# Trypanosoma cruzi Putative Suppressor of G2 allele of SKP1 (C4B63_93g77) [A0A2V2UTI7]

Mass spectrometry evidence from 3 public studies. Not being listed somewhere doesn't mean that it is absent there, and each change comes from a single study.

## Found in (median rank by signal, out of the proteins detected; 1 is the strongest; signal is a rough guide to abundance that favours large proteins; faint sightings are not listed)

• trypomastigotes: rank 440 of 2300 (1 study)
• cultured cells: rank 1700 of 3200 (1 study)
• cultured cells (Trypanosoma cruzi with Rattus norvegicus): rank 1800 of 3100 (1 study)

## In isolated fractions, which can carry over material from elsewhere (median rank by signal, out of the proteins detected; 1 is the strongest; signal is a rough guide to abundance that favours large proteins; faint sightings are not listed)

• cultured cells, soluble fraction: rank 590 of 2000 (1 study)

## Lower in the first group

• metacyclic trypomastigotes vs epimastigotes — Trypanosoma cruzi Sylvio X10 metacyclic trypomastigotes purified from culture vs Trypanosoma cruzi Sylvio X10 epimastigotes from axenic culture — 1.9-fold (n=4)